PE 18:1_22:6

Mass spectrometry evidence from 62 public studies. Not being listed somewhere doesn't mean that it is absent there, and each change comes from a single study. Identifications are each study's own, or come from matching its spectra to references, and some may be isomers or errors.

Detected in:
liver (Mus musculus) [6 studies]
blood plasma (Homo sapiens) [4 studies]
blood plasma (Mus musculus) [4 studies]
heart (Mus musculus) [3 studies]
blood serum (Mus musculus) [3 studies]
left ventricle (Homo sapiens) [2 studies]
MIA PaCa-2 cells (Homo sapiens) [2 studies]
Hep3B cells (Homo sapiens) [2 studies]
brain (Mus musculus) [2 studies]
ear skin (Mus musculus) [2 studies]
bone marrow-derived macrophages (Mus musculus) [2 studies]
basal ganglia (Mus musculus) [2 studies]
cerebellum (Mus musculus) [2 studies]
cerebral cortex (Mus musculus) [2 studies]
hippocampus (Mus musculus) [2 studies]
hypothalamus (Mus musculus) [2 studies]
medulla (Mus musculus) [2 studies]
midbrain (Mus musculus) [2 studies]
olfactory bulb (Mus musculus) [2 studies]
pons (Mus musculus) [2 studies]
thalamus (Mus musculus) [2 studies]
cerebrum (Mus musculus) [2 studies]
right ventricle (Ovis aries) [2 studies]
1771 cells (Canis lupus familiaris) [1 study]
17CM98 cells (Canis lupus familiaris) [1 study]
Abram cells (Canis lupus familiaris) [1 study]
Bliley cells (Canis lupus familiaris) [1 study]
C2 cells (Canis lupus familiaris) [1 study]
CML10C2 cells (Canis lupus familiaris) [1 study]
CML6M cells (Canis lupus familiaris) [1 study]
CMT12 cells (Canis lupus familiaris) [1 study]
CMT27 cells (Canis lupus familiaris) [1 study]
CTAC cells (Canis lupus familiaris) [1 study]
Cindy-HSA cells (Canis lupus familiaris) [1 study]
D17 cells (Canis lupus familiaris) [1 study]
DH82 cells (Canis lupus familiaris) [1 study]
Den-HSA cells (Canis lupus familiaris) [1 study]
Gracie cells (Canis lupus familiaris) [1 study]
HMPOS cells (Canis lupus familiaris) [1 study]
Jones cells (Canis lupus familiaris) [1 study]
Kinsey cells (Canis lupus familiaris) [1 study]
McKinley cells (Canis lupus familiaris) [1 study]
Moresco cells (Canis lupus familiaris) [1 study]
Nike cells (Canis lupus familiaris) [1 study]
OS24 cells (Canis lupus familiaris) [1 study]
OSA8 cells (Canis lupus familiaris) [1 study]
PARKS cells (Canis lupus familiaris) [1 study]
SB cells (Canis lupus familiaris) [1 study]
STSA-1 cells (Canis lupus familiaris) [1 study]
Tyler1 cells (Canis lupus familiaris) [1 study]
Tyler2 cells (Canis lupus familiaris) [1 study]
Yamane cells (Canis lupus familiaris) [1 study]
skeletal muscle (Danio rerio) [1 study]
tongue (Homo sapiens) [1 study]
subcutaneous adipose tissue (Homo sapiens) [1 study]
visceral adipose tissue (Homo sapiens) [1 study]
HCT116 spheroids (Homo sapiens) [1 study]
HT-29 spheroids (Homo sapiens) [1 study]
MDA-MB-231 cells (Homo sapiens) [1 study]
aortic valve (Homo sapiens) [1 study]
U2OS cells (Homo sapiens) [1 study]
MCF-7 cells (Homo sapiens) [1 study]
T-47D cells (Homo sapiens) [1 study]
A549 cells (Homo sapiens) [1 study]
PANC-1 cells (Homo sapiens) [1 study]
blood (Homo sapiens) [1 study]
temporal cortex (Brodmann area 38) (Homo sapiens) [1 study]
RCC4 cells (Homo sapiens) [1 study]
dorsolateral prefrontal cortex (Homo sapiens) [1 study]
HT-1080 cells (Homo sapiens) [1 study]
glioblastoma stem cells (Homo sapiens) [1 study]
adrenal gland (Mus musculus) [1 study]
brown adipose tissue (Mus musculus) [1 study]
eye (Mus musculus) [1 study]
kidney (Mus musculus) [1 study]
skeletal muscle (Mus musculus) [1 study]
small intestine (Mus musculus) [1 study]
testis (Mus musculus) [1 study]
white adipose tissue (Mus musculus) [1 study]
retina (Mus musculus) [1 study]
embryonic fibroblasts (Mus musculus) [1 study]
lung (Mus musculus) [1 study]
lung (Mus musculus with Mycobacterium tuberculosis) [1 study]
adipose tissue (Mus musculus) [1 study]
KPC cells (Mus musculus) [1 study]
tumor allograft (Mus musculus) [1 study]
heart ventricle (Mus musculus) [1 study]
liver tumor (Mus musculus) [1 study]
spinal cord (Mus musculus) [1 study]
CD8+ T cells (Mus musculus) [1 study]
spleen (Myotis lucifugus) [1 study]
spleen (Myotis lucifugus with Pseudogymnoascus destructans) [1 study]
white adipose tissue (Myotis lucifugus) [1 study]
optic chiasm (Xenopus laevis) [1 study]
optic tectum (Xenopus laevis) [1 study]

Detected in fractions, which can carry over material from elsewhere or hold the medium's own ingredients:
skeletal muscle, mitochondria (Homo sapiens) [1 study]
frontal cortex, extracellular vesicles (Homo sapiens) [1 study]
endothelial cells, extracellular vesicles (Mus musculus) [1 study]
heart, mitochondria (Mus musculus) [1 study]
skeletal muscle, mitochondria (Mus musculus) [1 study]
kidney cortex, mitochondria (Rattus norvegicus) [1 study]

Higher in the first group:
deoxycholic acid in drinking water vs plain water, both on chow diet, in serum of adult male C57BL/6 mice: 1.6× (n=11)
TLR2 ligand (48 h) vs untreated, in bone marrow-derived macrophages from male C57BL/6J mice: 2× (n=4)
TLR7 ligand (48 h) vs untreated, in bone marrow-derived macrophages from male C57BL/6J mice: 1.9× (n=4)
TLR9 ligand (48 h) vs untreated, in bone marrow-derived macrophages from male C57BL/6J mice: 2.4× (n=4)
TLR3 ligand (48 h) vs no ligand, both preloaded with acetylated LDL, in bone marrow-derived macrophages from male C57BL/6J mice: 1.5× (n=4)
TLR9 ligand (24 h) vs untreated, in bone marrow-derived macrophages differentiated in culture from C57BL/6J mice: 1.5× (n=4)
TLR2 ligand (48 h) vs untreated, in bone marrow-derived macrophages differentiated in culture from C57BL/6J mice: 1.7× (n=4)
TLR7 ligand (48 h) vs untreated, in bone marrow-derived macrophages differentiated in culture from C57BL/6J mice: 1.8× (n=4)
TLR9 ligand (48 h) vs untreated, in bone marrow-derived macrophages differentiated in culture from C57BL/6J mice: 1.5× (n=4)
TLR2 ligand (48 h) vs untreated, TRIF knockout, in bone marrow-derived macrophages from C57BL/6J mice: 1.8× (n=4)
TLR3 ligand (48 h) vs untreated, TRIF knockout, in bone marrow-derived macrophages from C57BL/6J mice: 1.5× (n=4)
TLR2 ligand (48 h) vs untreated, in bone marrow-derived macrophages from C57BL/6J mice: 1.6× (n=4)
TLR4 ligand (48 h) vs untreated, in bone marrow-derived macrophages from C57BL/6J mice: 1.8× (n=4)
TLR9 ligand (48 h) vs untreated, in bone marrow-derived macrophages from C57BL/6J mice: 1.5× (n=4)
interferon-gamma vs untreated, in bone marrow-derived macrophages from C57BL/6J mice, wild-type: 1.6× (n=4)
interferon-gamma vs untreated, in IFNAR knockout cells, in bone marrow-derived macrophages from C57BL/6J mice, IFNAR knockout: 1.7× (n=4)
LPS plus IFNγ vs untreated, in bone marrow-derived macrophages from mice: 2.7× (n=4)
oleic acid (24 h) vs basal medium, in wild-type PNPLA3 cells, in human Hep3B cells expressing wild-type PNPLA3: 2.4× (n=12)
oleic acid (24 h) vs basal medium, in PNPLA3(I148M) cells, in human Hep3B cells expressing PNPLA3(I148M): 2.5× (n=12)
12 weeks after Mycobacterium tuberculosis infection vs uninfected, in lung of adult female BALB/c mice: 1.8× (n=5)
giredestrant (14 days) vs DMSO, in human MCF-7 breast cancer cells: 1.5× (n=4)
Zeb1 stable knockdown vs shCtrl control, in human MDA-MB-231 breast cancer cells: 2.1× (n=9)
Fads2 knockout vs wild type, in testis of 8-10 week old male C57BL/6J mice: 2× (n=3)
oral squamous cell carcinoma vs healthy contralateral tongue tissue, in tongue epithelial tissue of oral cancer patients: 2.2× (n=10)

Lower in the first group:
swim training (4 weeks) vs non-swimming, in blood plasma of adult male FVB/N mice: 1.7× (n=6)
alkylglycerol diet vs standard chow, in dilated cardiomyopathy, in blood plasma of 26-week-old female mice: 1.6× (n=7)
alkylglycerol diet vs standard chow, in non-transgenic mice, in blood plasma of 26-week-old female mice: 1.7× (n=11)
high-fat diet vs chow diet, both with plain water, in serum of adult male C57BL/6 mice: 4.1× (n=11)
TLR4 ligand (48 h) vs no ligand, both preloaded with acetylated LDL, in bone marrow-derived macrophages from male C57BL/6J mice: 1.8× (n=4)
Spade vs wild type at 10 weeks, in ear skin of mice at 10 weeks of age: 1.9× (n=3)
palbociclib (200 nM, 7 days) vs DMSO, in human MCF-7 breast cancer cells: 1.8× (n=4)